## Col4a4 (Collagen type IV alpha 4 chain), Rattus norvegicus

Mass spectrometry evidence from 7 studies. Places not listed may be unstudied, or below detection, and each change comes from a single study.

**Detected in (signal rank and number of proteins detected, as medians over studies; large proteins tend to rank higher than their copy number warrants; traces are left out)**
kidney [rank 1000 of 6500 (2 studies, 960 to 1100)]
glomerulus [rank 1100 of 6200 (1 study)]
heart [rank 1300 of 4600 (3 studies, 900 to 3800)]
lung [rank 2300 of 7600 (2 studies, 580 to 4000)]
kidney tubules [rank 2800 of 5900 (1 study)]

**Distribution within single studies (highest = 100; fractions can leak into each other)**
lung 100, kidney 68, testis 53